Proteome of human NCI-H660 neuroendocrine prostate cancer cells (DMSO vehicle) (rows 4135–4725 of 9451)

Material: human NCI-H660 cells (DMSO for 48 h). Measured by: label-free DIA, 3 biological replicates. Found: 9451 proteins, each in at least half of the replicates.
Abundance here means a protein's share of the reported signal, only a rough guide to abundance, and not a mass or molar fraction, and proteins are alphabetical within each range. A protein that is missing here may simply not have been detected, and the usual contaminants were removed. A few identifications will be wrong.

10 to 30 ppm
gene	description
AAK1	AP2-associated protein kinase 1
AAMDC	Mth938 domain-containing protein
AAR2	Protein AAR2 homolog
AARS2	Alanine--tRNA ligase, mitochondrial
ABHD13	Protein ABHD13
ABHD5	1-acylglycerol-3-phosphate O-acyltransferase ABHD5
ABT1	Activator of basal transcription 1
ACSS2	Acetyl-coenzyme A synthetase, cytoplasmic
ACTBL2	Beta-actin-like protein 2
ADAM15	Disintegrin and metalloproteinase domain-containing protein 15
ADPRS	ADP-ribosylhydrolase ARH3
AGFG2	Arf-GAP domain and FG repeat-containing protein 2
AKAP17A	A-kinase anchor protein 17A
AKT1S1	Proline-rich AKT1 substrate 1
ALDH1L1	Cytosolic 10-formyltetrahydrofolate dehydrogenase
ALDH2	Aldehyde dehydrogenase, mitochondrial
ALG1	Chitobiosyldiphosphodolichol beta-mannosyltransferase
AMACR	Alpha-methylacyl-CoA racemase
ANAPC1	Anaphase-promoting complex subunit 1
ANAPC7	Anaphase-promoting complex subunit 7
ANGPTL2	Angiopoietin-related protein 2
ANK3	Ankyrin-3
ANKH	Mineralization regulator ANKH
ANKRD10	Ankyrin repeat domain-containing protein 10
ANKRD52	Serine/threonine-protein phosphatase 6 regulatory ankyrin repeat subunit C
ANOS1	Anosmin-1
APOBEC3B	DNA dC->dU-editing enzyme APOBEC-3B
APOBEC3F	DNA dC->dU-editing enzyme APOBEC-3F
APPL2	DCC-interacting protein 13-beta
ARHGAP39	Rho GTPase-activating protein 39
ARHGEF12	Rho guanine nucleotide exchange factor 12
ARID4B	AT-rich interactive domain-containing protein 4B
ARMH3	Armadillo-like helical domain-containing protein 3
ARRDC1	Arrestin domain-containing protein 1
ASAP2	Arf-GAP with SH3 domain, ANK repeat and PH domain-containing protein 2
ASB6	Ankyrin repeat and SOCS box protein 6
ASCC1	Activating signal cointegrator 1 complex subunit 1
ATE1	Arginyl-tRNA--protein transferase 1
ATG7	Ubiquitin-like modifier-activating enzyme ATG7
ATOX1	Copper transport protein ATOX1
ATP6AP2	Renin receptor
ATP8A1	Phospholipid-transporting ATPase IA
ATR	Serine/threonine-protein kinase ATR
AUP1	Lipid droplet-regulating VLDL assembly factor AUP1
AURKA	Aurora kinase A
B3GLCT	Beta-1,3-glucosyltransferase
B3GNT5	Lactosylceramide 1,3-N-acetyl-beta-D-glucosaminyltransferase
B3GNT7	UDP-GlcNAc:betaGal beta-1,3-N-acetylglucosaminyltransferase 7
BAG5	BAG family molecular chaperone regulator 5
BAIAP2L1	BAR/IMD domain-containing adapter protein 2-like 1
BANP	Protein BANP
BARD1	BRCA1-associated RING domain protein 1
BBS9	Protein PTHB1
BBX	HMG box transcription factor BBX
BCAS3	BCAS3 microtubule associated cell migration factor
BIRC5	Baculoviral IAP repeat-containing protein 5
BLOC1S1	Biogenesis of lysosome-related organelles complex 1 subunit 1
BMI1	Polycomb complex protein BMI-1
BOLA1	BolA-like protein 1
BRAP	BRCA1-associated protein
BRD3	Bromodomain-containing protein 3
BUD23	18S rRNA (guanine-N(7))-methyltransferase
BZW2	eIF5-mimic protein 1
C12orf57	Protein C10
C19orf25	UPF0449 protein C19orf25
C1orf198	Uncharacterized protein C1orf198
C6orf89	Bombesin receptor-activated protein C6orf89
CAB39L	Calcium-binding protein 39-like
CADPS2	Calcium-dependent secretion activator 2
CAMSAP2	Calmodulin-regulated spectrin-associated protein 2
CBX2	Chromobox protein homolog 2
CCDC127	Coiled-coil domain-containing protein 127
CCDC86	Coiled-coil domain-containing protein 86
CCDC93	Coiled-coil domain-containing protein 93
CCL28	C-C motif chemokine 28
CCM2	Cerebral cavernous malformations 2 protein
CCZ1B/CCZ1	Vacuolar fusion protein CCZ1 homolog B
CD276	CD276 antigen
CD46	Membrane cofactor protein
CD55	Complement decay-accelerating factor
CD59	CD59 glycoprotein
CDC27	Cell division cycle protein 27 homolog
CDCA5	Sororin
CDKN2D	Cyclin-dependent kinase 4 inhibitor D
CDKN3	Cyclin-dependent kinase inhibitor 3
CDYL	Chromodomain Y-like protein
CEMIP	Cell migration-inducing and hyaluronan-binding protein
CENPI	Centromere protein I
CENPM	Centromere protein M
CENPO	Centromere protein O
CEP170	Centrosomal protein of 170 kDa
CERT1	Ceramide transfer protein
CFAP36	Cilia- and flagella-associated protein 36
CLIP1	CAP-Gly domain-containing linker protein 1
CLSPN	Claspin
CLSTN1	Calsyntenin-1
CNNM3	Metal transporter CNNM3
CNOT8	CCR4-NOT transcription complex subunit 8
COA6	Cytochrome c oxidase assembly factor 6 homolog
COBLL1	Cordon-bleu protein-like 1
COG8	Conserved oligomeric Golgi complex subunit 8
COMMD10	COMM domain-containing protein 10
COQ5	2-methoxy-6-polyprenyl-1,4-benzoquinol methylase, mitochondrial
CP	Ceruloplasmin
CPPED1	Serine/threonine-protein phosphatase CPPED1
CRYL1	Lambda-crystallin homolog
CRYZL1	Quinone oxidoreductase-like protein 1
CTIF	CBP80/20-dependent translation initiation factor
CTNNA2	Catenin alpha-2
CTNNAL1	Alpha-catulin
CTSB	Cathepsin B
CTTNBP2NL	CTTNBP2 N-terminal-like protein
CUL9	Cullin-9
CWC22	Pre-mRNA-splicing factor CWC22 homolog
CWC27	Spliceosome-associated protein CWC27 homolog
CXorf38	Uncharacterized protein CXorf38
CYB561	Transmembrane ascorbate-dependent reductase CYB561
DAXX	Death domain-associated protein 6
DCP1A	mRNA-decapping enzyme 1A
DCTN5	Dynactin subunit 5
DEPDC1B	DEP domain-containing protein 1B
DERA	Deoxyribose-phosphate aldolase
DGCR8	Microprocessor complex subunit DGCR8
DHX40	Probable ATP-dependent RNA helicase DHX40
DIABLO	Diablo IAP-binding mitochondrial protein
DICER1	Endoribonuclease Dicer
DIMT1	Dimethyladenosine transferase
DIP2A	Disco-interacting protein 2 homolog A
DIP2B	Disco-interacting protein 2 homolog B
DIS3L2	DIS3-like exonuclease 2
DNAAF10	Dynein axonemal assembly factor 10
DNAAF2	Protein kintoun
DNAJB12	DnaJ homolog subfamily B member 12
DNAJC25	DnaJ homolog subfamily C member 25
DNAJC5	DnaJ homolog subfamily C member 5
DNTTIP2	Deoxynucleotidyltransferase terminal-interacting protein 2
DOP1B	Protein DOP1B
DPH2	2-(3-amino-3-carboxypropyl)histidine synthase subunit 2
DSCC1	Sister chromatid cohesion protein DCC1
DUSP3	Dual specificity protein phosphatase 3
DVL2	Segment polarity protein dishevelled homolog DVL-2
EBNA1BP2	Probable rRNA-processing protein EBP2
EEPD1	Endonuclease/exonuclease/phosphatase family domain-containing protein 1
EFEMP1	EGF-containing fibulin-like extracellular matrix protein 1
EHBP1	EH domain-binding protein 1
EHMT1	Histone-lysine N-methyltransferase EHMT1
EIF2B2	Translation initiation factor eIF2B subunit beta
ELF3	ETS-related transcription factor Elf-3
ELP5	Elongator complex protein 5
ENTPD2	Ectonucleoside triphosphate diphosphohydrolase 2
EPHB1	Ephrin type-B receptor 1
EPHX2	Bifunctional epoxide hydrolase 2
ERCC4	DNA repair endonuclease XPF
ERCC6	DNA excision repair protein ERCC-6
EXD2	Exonuclease 3'-5' domain-containing protein 2
EXOSC4	Exosome complex component RRP41
EXTL2	Exostosin-like 2
EYA3	Protein phosphatase EYA3
FAM114A2	Protein FAM114A2
FAM133B	Protein FAM133B
FAM136A	Protein FAM136A
FAM162A	Protein FAM162A
FAM83D	Protein FAM83D
FANCD2	Fanconi anemia group D2 protein
FASTKD1	FAST kinase domain-containing protein 1, mitochondrial
FBXL15	F-box/LRR-repeat protein 15
FBXL20	F-box/LRR-repeat protein 20
FBXO21	F-box only protein 21
FBXO30	F-box only protein 30
FBXW9	F-box/WD repeat-containing protein 9
FCHO2	F-BAR domain only protein 2
FLYWCH1	FLYWCH-type zinc finger-containing protein 1
FN1	Fibronectin
FNBP4	Formin-binding protein 4
FNDC3B	Fibronectin type III domain-containing protein 3B
FNTA	Protein farnesyltransferase/geranylgeranyltransferase type-1 subunit alpha
FOXA1	Hepatocyte nuclear factor 3-alpha
FOXRED2	FAD-dependent oxidoreductase domain-containing protein 2
FXN	Frataxin, mitochondrial
GALC	Galactocerebrosidase
GALNS	N-acetylgalactosamine-6-sulfatase
GALNT16	Polypeptide N-acetylgalactosaminyltransferase 16
GATC	Glutamyl-tRNA(Gln) amidotransferase subunit C, mitochondrial
GEMIN2	Gem-associated protein 2
GGCX	Vitamin K-dependent gamma-carboxylase
GGT7	Glutathione hydrolase 7
GMEB1	Glucocorticoid modulatory element-binding protein 1
GMEB2	Glucocorticoid modulatory element-binding protein 2
GMNN	Geminin
GNAZ	Guanine nucleotide-binding protein G(z) subunit alpha
GNB4	Guanine nucleotide-binding protein subunit beta-4
GOLGA4	Golgin subfamily A member 4
GOLGB1	Golgin subfamily B member 1
GOLIM4	Golgi integral membrane protein 4
GON7	EKC/KEOPS complex subunit GON7
GOSR1	Golgi SNAP receptor complex member 1
GPC1	Glypican-1
GPR108	Protein GPR108
GPS2	G protein pathway suppressor 2
GPSM1	G-protein-signaling modulator 1
GPX8	Probable glutathione peroxidase 8
GSDME	Gasdermin-E
GSTA1/GSTA2	Glutathione S-transferase A1
GSTA4	Glutathione S-transferase A4
GTF2H4	General transcription factor IIH subunit 4
GTPBP6	Putative GTP-binding protein 6
GTSE1	G2 and S phase-expressed protein 1
HAUS5	HAUS augmin-like complex subunit 5
HAUS8	HAUS augmin-like complex subunit 8
HDAC8	Histone deacetylase 8
HEATR3	HEAT repeat-containing protein 3
HEATR5B	HEAT repeat-containing protein 5B
HECTD1	E3 ubiquitin-protein ligase HECTD1
HEMK2	Methyltransferase HEMK2
HERC1	Probable E3 ubiquitin-protein ligase HERC1
HIP1	Huntingtin-interacting protein 1
HIRIP3	HIRA-interacting protein 3
HLA-B	HLA class I histocompatibility antigen, B alpha chain
HMGXB4	HMG domain-containing protein 4
HPS5	BLOC-2 complex member HPS5
HSD11B2	11-beta-hydroxysteroid dehydrogenase type 2
HYI	Putative hydroxypyruvate isomerase
IL6ST	Interleukin-6 receptor subunit beta
IMP4	U3 small nucleolar ribonucleoprotein protein IMP4
INTS8	Integrator complex subunit 8
IRAK1	Interleukin-1 receptor-associated kinase 1
IRGQ	Immunity-related GTPase family Q protein
ISCU	Iron-sulfur cluster assembly enzyme ISCU
ISG20	Interferon-stimulated gene 20 kDa protein
ISG20L2	Interferon-stimulated 20 kDa exonuclease-like 2
ISY1	Pre-mRNA-splicing factor ISY1 homolog
ITGA7	Integrin alpha-7
ITGB5	Integrin beta-5
JADE3	Protein Jade-3
JPH1	Junctophilin-1
KAT8	Histone acetyltransferase KAT8
KDM1B	Lysine-specific histone demethylase 2
KDM3A	Lysine-specific demethylase 3A
KIF16B	Kinesin-like protein KIF16B
KIF18B	Kinesin-like protein KIF18B
KIF19	Kinesin-like protein KIF19
KIF26A	Kinesin-like protein KIF26A
KIF3A	Kinesin-like protein KIF3A
KIFAP3	Kinesin-associated protein 3
KLHDC4	Kelch domain-containing protein 4
KLK12	Kallikrein-12
KPNA3	Importin subunit alpha-4
KYAT1	Kynurenine--oxoglutarate transaminase 1
LACTB	Serine beta-lactamase-like protein LACTB, mitochondrial
LAMB2	Laminin subunit beta-2
LARP4	La-related protein 4
LCLAT1	Lysocardiolipin acyltransferase 1
LCN2	Neutrophil gelatinase-associated lipocalin
LIN54	Protein lin-54 homolog
LMO3	LIM domain only protein 3
LRMDA	Leucine-rich melanocyte differentiation-associated protein
LRRC1	Leucine-rich repeat-containing protein 1
LRRC8D	Volume-regulated anion channel subunit LRRC8D
LRSAM1	E3 ubiquitin-protein ligase LRSAM1
LSG1	Large subunit GTPase 1 homolog
LUM	Lumican
LYRM4	LYR motif-containing protein 4
MAD1L1	Mitotic spindle assembly checkpoint protein MAD1
MANSC1	MANSC domain-containing protein 1
MAP1LC3B2/MAP1LC3B	Microtubule-associated protein 1 light chain 3 beta 2
MAP4K4	Mitogen-activated protein kinase kinase kinase kinase 4
MAP7	Ensconsin
MAPKAP1	Target of rapamycin complex 2 subunit MAPKAP1
MARS2	Methionine--tRNA ligase, mitochondrial
MATN2	Matrilin-2
MAZ	Myc-associated zinc finger protein
MED13	Mediator of RNA polymerase II transcription subunit 13
MED16	Mediator of RNA polymerase II transcription subunit 16
MED22	Mediator of RNA polymerase II transcription subunit 22
MED4	Mediator of RNA polymerase II transcription subunit 4
MELK	Maternal embryonic leucine zipper kinase
METRNL	Meteorin-like protein
MEX3A	RNA-binding protein MEX3A
MFN1	Mitofusin-1
MID1	E3 ubiquitin-protein ligase Midline-1
MIF	Macrophage migration inhibitory factor
MLYCD	Malonyl-CoA decarboxylase, mitochondrial
MMP15	Matrix metalloproteinase-15
MOV10	Helicase MOV-10
MPC1	Mitochondrial pyruvate carrier 1
MRFAP1	MORF4 family-associated protein 1
MRM1	rRNA methyltransferase 1, mitochondrial
MRPL32	Large ribosomal subunit protein bL32m
MRPL48	Large ribosomal subunit protein mL48
MRPS12	Small ribosomal subunit protein uS12m
MSH3	DNA mismatch repair protein Msh3
MSRA	Mitochondrial peptide methionine sulfoxide reductase
MTFMT	Methionyl-tRNA formyltransferase, mitochondrial
MTG2	Mitochondrial ribosome-associated GTPase 2
MTHFSD	Methenyltetrahydrofolate synthase domain-containing protein
MTMR6	Phosphatidylinositol-3,5-bisphosphate 3-phosphatase MTMR6
MTX3	Metaxin-3
MYCBP2	E3 ubiquitin-protein ligase MYCBP2
MYL6B	Myosin light chain 6B
MYO1E	Unconventional myosin-Ie
MYO5A	Unconventional myosin-Va
N4BP2	NEDD4-binding protein 2
NABP2	SOSS complex subunit B1
NAIF1	Nuclear apoptosis-inducing factor 1
NAPG	Gamma-soluble NSF attachment protein
NAXD	ATP-dependent (S)-NAD(P)H-hydrate dehydratase
NCALD	Neurocalcin-delta
NCBP3	Nuclear cap-binding protein subunit 3
NCOA4	Nuclear receptor coactivator 4
NCOR1	Nuclear receptor corepressor 1
NCOR2	Nuclear receptor corepressor 2
NDUFA7	NADH dehydrogenase [ubiquinone] 1 alpha subcomplex subunit 7
NDUFC2	NADH dehydrogenase [ubiquinone] 1 subunit C2
NEBL	Nebulette
NES	Nestin
NFIC	Nuclear factor 1 C-type
NFX1	Transcriptional repressor NF-X1
NFYB	Nuclear transcription factor Y subunit beta
NRCAM	Neuronal cell adhesion molecule
NRGN	Neurogranin
NRP1	Neuropilin-1
NSD3	Histone-lysine N-methyltransferase NSD3
NSUN6	tRNA (cytosine(72)-C(5))-methyltransferase NSUN6
NTMT1	N-terminal Xaa-Pro-Lys N-methyltransferase 1
NUDT1	Oxidized purine nucleoside triphosphate hydrolase
NUDT16	U8 snoRNA-decapping enzyme
NUDT9	ADP-ribose pyrophosphatase, mitochondrial
NXT1	NTF2-related export protein 1
OTUD4	OTU domain-containing protein 4
OTULINL	Inactive ubiquitin thioesterase OTULINL
PACS2	Phosphofurin acidic cluster sorting protein 2
PALS1	Protein PALS1
PARP9	Protein mono-ADP-ribosyltransferase PARP9
PBXIP1	Pre-B-cell leukemia transcription factor-interacting protein 1
PCBD2	Pterin-4-alpha-carbinolamine dehydratase 2
PCNT	Pericentrin
PEX1	Peroxisomal ATPase PEX1
PEX16	Peroxisomal membrane protein PEX16
PGS1	CDP-diacylglycerol--glycerol-3-phosphate 3-phosphatidyltransferase, mitochondrial
PHAX	Phosphorylated adapter RNA export protein
PHC3	Polyhomeotic-like protein 3
PHF12	PHD finger protein 12
PHF3	PHD finger protein 3
PHKA2	Phosphorylase b kinase regulatory subunit alpha, liver isoform
PHKG2	Phosphorylase b kinase gamma catalytic chain, liver/testis isoform
PHLDB1	Pleckstrin homology-like domain family B member 1
PIGG	GPI ethanolamine phosphate transferase 2, catalytic subunit
PIGQ	Phosphatidylinositol N-acetylglucosaminyltransferase subunit Q
PIH1D1	PIH1 domain-containing protein 1
PIK3R4	Phosphoinositide 3-kinase regulatory subunit 4
PIP5K1C	Phosphatidylinositol 4-phosphate 5-kinase type-1 gamma
PITPNA	Phosphatidylinositol transfer protein alpha isoform
PLEKHA7	Pleckstrin homology domain-containing family A member 7
PLEKHG5	Pleckstrin homology domain-containing family G member 5
PLIN2	Perilipin-2
PLRG1	Pleiotropic regulator 1
PLXNB2	Plexin-B2
PML	Protein PML
PMS1	PMS1 protein homolog 1
PNPLA2	Patatin-like phospholipase domain-containing protein 2
POF1B	Protein POF1B
POLE	DNA polymerase epsilon catalytic subunit A
POLG2	DNA polymerase subunit gamma-2
POLR1E	DNA-directed RNA polymerase I subunit RPA49
POLR2E	DNA-directed RNA polymerases I, II, and III subunit RPABC1
POMGNT1	Protein O-linked-mannose beta-1,2-N-acetylglucosaminyltransferase 1
POSTN	Periostin
POT1	Protection of telomeres protein 1
PPFIA1	Liprin-alpha-1
PPIP5K2	Inositol hexakisphosphate and diphosphoinositol-pentakisphosphate kinase 2
PPP1R13L	RelA-associated inhibitor
PPP1R21	Protein phosphatase 1 regulatory subunit 21
PPP1R3D	Protein phosphatase 1 regulatory subunit 3D
PPP1R3E	Protein phosphatase 1 regulatory subunit 3E
PPP2R1B	Serine/threonine-protein phosphatase 2A 65 kDa regulatory subunit A beta isoform
PPP2R2D	Serine/threonine-protein phosphatase 2A 55 kDa regulatory subunit B delta isoform
PRODH	Proline dehydrogenase 1, mitochondrial
PRRC2B	Protein PRRC2B
PRSS23	Serine protease 23
PRUNE2	Protein prune homolog 2
PSMG4	Proteasome assembly chaperone 4
PTER	N-acetyltaurine hydrolase
PTGFRN	Prostaglandin F2 receptor negative regulator
PTRH2	Peptidyl-tRNA hydrolase 2, mitochondrial
QDPR	Dihydropteridine reductase
R3HCC1	R3H and coiled-coil domain-containing protein 1
RAB2B	Ras-related protein Rab-2B
RAB32	Ras-related protein Rab-32
RAB37	Ras-related protein Rab-37
RAB4B	Ras-related protein Rab-4B
RADX	RPA-related protein RADX
RBBP6	E3 ubiquitin-protein ligase RBBP6
RBFA	Putative ribosome-binding factor A, mitochondrial
RBFOX2	RNA binding protein fox-1 homolog 2
RBM15B	Putative RNA-binding protein 15B
RBM38	RNA-binding protein 38
RBPMS	RNA-binding protein with multiple splicing
RCE1	CAAX prenyl protease 2
RCN1	Reticulocalbin-1
RECQL4	ATP-dependent DNA helicase Q4
RETREG2	Reticulophagy regulator 2
REXO2	Oligoribonuclease, mitochondrial
RGS7	Regulator of G-protein signaling 7
RIMOC1	RAB7A-interacting MON1-CCZ1 complex subunit 1
RMDN3	Regulator of microtubule dynamics protein 3
RMI2	RecQ-mediated genome instability protein 2
RMND5A	E3 ubiquitin-protein transferase RMND5A
RNF31	E3 ubiquitin-protein ligase RNF31
RNF41	E3 ubiquitin-protein ligase NRDP1
RNF7	RING-box protein 2
RPAP3	RNA polymerase II-associated protein 3
RPF1	Ribosome production factor 1
RPP38	Ribonuclease P protein subunit p38
RPS26	Small ribosomal subunit protein eS26
RRP8	Ribosomal RNA-processing protein 8
RSBN1L	Lysine-specific demethylase RSBN1L
RTL8A	Retrotransposon Gag-like protein 8A
RUFY2	RUN and FYVE domain-containing protein 2
RUNDC3A	RUN domain-containing protein 3A
RWDD4	RWD domain-containing protein 4
SAP130	Histone deacetylase complex subunit SAP130
SAPCD2	Suppressor APC domain-containing protein 2
SAT2	Thialysine N-epsilon-acetyltransferase
SCAI	Protein SCAI
SCAPER	S phase cyclin A-associated protein in the endoplasmic reticulum
SCARB1	Scavenger receptor class B member 1
SCYL3	Protein-associating with the carboxyl-terminal domain of ezrin
SDF4	45 kDa calcium-binding protein
SDK1	Protein sidekick-1
SEMA4B	Semaphorin-4B
SENP7	Sentrin-specific protease 7
SERGEF	Secretion-regulating guanine nucleotide exchange factor
SERPINB8	Serpin B8
SETD1A	Histone-lysine N-methyltransferase SETD1A
SETD7	Histone-lysine N-methyltransferase SETD7
SFXN4	Sideroflexin-4
SGO1	Shugoshin 1
SH3BGRL2	SH3 domain-binding glutamic acid-rich-like protein 2
SH3GL2	Endophilin-A1
SH3PXD2B	SH3 and PX domain-containing protein 2B
SHC1	SHC-transforming protein 1
SIGMAR1	Sigma non-opioid intracellular receptor 1
SIK2	Serine/threonine-protein kinase SIK2
SIRT6	NAD-dependent protein deacylase sirtuin-6
SKA3	Spindle and kinetochore-associated protein 3
SLC11A2	Natural resistance-associated macrophage protein 2
SLC12A7	Solute carrier family 12 member 7
SLC19A2	Thiamine transporter 1
SLC20A1	Sodium-dependent phosphate transporter 1
SLC25A15	Mitochondrial ornithine transporter 1
SLC29A3	Equilibrative nucleoside transporter 3
SLC2A6	Solute carrier family 2, facilitated glucose transporter member 6
SLC35B1	Solute carrier family 35 member B1
SLC38A2	Sodium-coupled neutral amino acid symporter 2
SMARCAL1	SWI/SNF-related matrix-associated actin-dependent regulator of chromatin subfamily A-like protein 1
SMG8	Nonsense-mediated mRNA decay factor SMG8
SMNDC1	Survival of motor neuron-related-splicing factor 30
SMPD1	Sphingomyelin phosphodiesterase
SMYD5	Protein-lysine N-trimethyltransferase SMYD5
SNF8	Vacuolar-sorting protein SNF8
SNX17	Sorting nexin-17
SNX6	Sorting nexin-6
SOAT1	Sterol O-acyltransferase 1
SP1	Transcription factor Sp1
SPAG1	Sperm-associated antigen 1
SPC24	Kinetochore protein Spc24
SRA1	Steroid receptor RNA activator 1
SRCAP	Helicase SRCAP
SRPK2	SRSF protein kinase 2
SRSF2	Serine/arginine-rich splicing factor 2
SSBP3	Single-stranded DNA-binding protein 3
SSBP4	Single-stranded DNA-binding protein 4
ST6GALNAC4	Alpha-N-acetyl-neuraminyl-2,3-beta-galactosyl-1,3-N-acetyl-galactosaminide alpha-2,6-sialyltransferase
STARD7	StAR-related lipid transfer protein 7, mitochondrial
STBD1	Starch-binding domain-containing protein 1
STRN4	Striatin-4
STX18	Syntaxin-18
STX6	Syntaxin-6
STX7	Syntaxin-7
STXBP5	Syntaxin-binding protein 5
SUDS3	Sin3 histone deacetylase corepressor complex component SDS3
SUGP1	SURP and G-patch domain-containing protein 1
SURF1	Surfeit locus protein 1
SYNJ2	Synaptojanin-2
SYPL1	Synaptophysin-like protein 1
SYT2	Synaptotagmin-2
SYT7	Synaptotagmin-7
SYTL1	Synaptotagmin-like protein 1
TAB1	TGF-beta-activated kinase 1 and MAP3K7-binding protein 1
TADA2B	Transcriptional adapter 2-beta
TAF3	Transcription initiation factor TFIID subunit 3
TAF5L	TAF5-like RNA polymerase II p300/CBP-associated factor-associated factor 65 kDa subunit 5L
TAF6	Transcription initiation factor TFIID subunit 6
TAF7	Transcription initiation factor TFIID subunit 7
TAF9	Transcription initiation factor TFIID subunit 9
TAGLN3	Transgelin-3
TAOK1	Serine/threonine-protein kinase TAO1
TAP2	Antigen peptide transporter 2
TAPBPL	Tapasin-related protein
TAX1BP1	Tax1-binding protein 1
TBC1D1	TBC1 domain family member 1
TBC1D17	TBC1 domain family member 17
TBC1D23	TBC1 domain family member 23
TBCEL	Tubulin-specific chaperone cofactor E-like protein
TCF25	Ribosome quality control complex subunit TCF25
TCP11L1	T-complex protein 11-like protein 1
TDRD7	Tudor domain-containing protein 7
TEX2	Testis-expressed protein 2
TGS1	Trimethylguanosine synthase
THAP11	THAP domain-containing protein 11
TK2	Thymidine kinase 2, mitochondrial
TLE5	TLE family member 5
TLK2	Serine/threonine-protein kinase tousled-like 2
TMEM168	Transmembrane protein 168
TMEM230	Transmembrane protein 230
TMEM30A	Cell cycle control protein 50A
TNKS1BP1	182 kDa tankyrase-1-binding protein
TONSL	Tonsoku-like protein
TOR3A	Torsin-3A
TP53BP1	TP53-binding protein 1
TP53BP2	Apoptosis-stimulating of p53 protein 2
TREX1	Three-prime repair exonuclease 1
TRIM4	E3 ubiquitin-protein ligase TRIM4
TRIT1	tRNA dimethylallyltransferase
TRMT2B	tRNA (uracil-5-)-methyltransferase homolog B
TROAP	Tastin
TSPAN14	Tetraspanin-14
TTC19	Tetratricopeptide repeat protein 19, mitochondrial
TTC38	Tetratricopeptide repeat protein 38
TTC39C	Tetratricopeptide repeat protein 39C
TTC4	Tetratricopeptide repeat protein 4
TTC9C	Tetratricopeptide repeat protein 9C
TTYH3	Protein tweety homolog 3
TUBA3C/TUBA3D/TUBA3E	Tubulin alpha-3C chain
TXLNG	Gamma-taxilin
TXN2	Thioredoxin, mitochondrial
UBAP2	Ubiquitin-associated protein 2
UBE3B	Ubiquitin-protein ligase E3B
UBE3C	Ubiquitin-protein ligase E3C
UBQLN4	Ubiquilin-4
UNG	Uracil-DNA glycosylase
UQCC2	Ubiquinol-cytochrome c reductase complex assembly factor 2
USP18	Ubl carboxyl-terminal hydrolase 18
USP22	Ubiquitin carboxyl-terminal hydrolase 22
USP40	Ubiquitin carboxyl-terminal hydrolase 40
USP48	Ubiquitin carboxyl-terminal hydrolase 48
UTP14A	U3 small nucleolar RNA-associated protein 14 homolog A
UTP6	U3 small nucleolar RNA-associated protein 6 homolog
VIPAS39	Spermatogenesis-defective protein 39 homolog
VMP1	Vacuole membrane protein 1
VPS11	Vacuolar protein sorting-associated protein 11 homolog
VPS16	Vacuolar protein sorting-associated protein 16 homolog
VPS28	Vacuolar protein sorting-associated protein 28 homolog
VPS33A	Vacuolar protein sorting-associated protein 33A
VPS33B	Vacuolar protein sorting-associated protein 33B
VPS37B	Vacuolar protein sorting-associated protein 37B
VPS72	Vacuolar protein sorting-associated protein 72 homolog
WAC	WW domain-containing adapter protein with coiled-coil
WDR35	WD repeat-containing protein 35
WDR45B	WD repeat domain phosphoinositide-interacting protein 3
WDR46	WD repeat-containing protein 46
WDR47	WD repeat-containing protein 47
WDR59	GATOR2 complex protein WDR59
WDR7	WD repeat-containing protein 7
WIPF2	WAS/WASL-interacting protein family member 2
WRAP53	Telomerase Cajal body protein 1
WWC3	Protein WWC3
WWP2	NEDD4-like E3 ubiquitin-protein ligase WWP2
ZBED1	E3 SUMO-protein ligase ZBED1
ZBTB21	Zinc finger and BTB domain-containing protein 21
ZBTB8OS	Protein archease
ZC3H4	Zinc finger CCCH domain-containing protein 4
ZC3H7B	Zinc finger CCCH domain-containing protein 7B
ZCRB1	Zinc finger CCHC-type and RNA-binding motif-containing protein 1
ZFC3H1	Zinc finger C3H1 domain-containing protein
ZFTRAF1	Zinc finger TRAF-type-containing protein 1
ZKSCAN1	Zinc finger protein with KRAB and SCAN domains 1
ZNF148	Zinc finger protein 148
ZNF281	Zinc finger protein 281
ZNF292	Zinc finger protein 292
ZNF316	Zinc finger protein 316
ZNF318	Zinc finger protein 318
ZNF384	Zinc finger protein 384
ZNF414	Zinc finger protein 414
ZNF579	Zinc finger protein 579
ZNF672	Zinc finger protein 672
ZNF687	Zinc finger protein 687
ZNF787	Zinc finger protein 787
ZNF800	Zinc finger protein 800
ZSWIM8	Zinc finger SWIM domain-containing protein 8
ZZEF1	Zinc finger ZZ-type and EF-hand domain-containing protein 1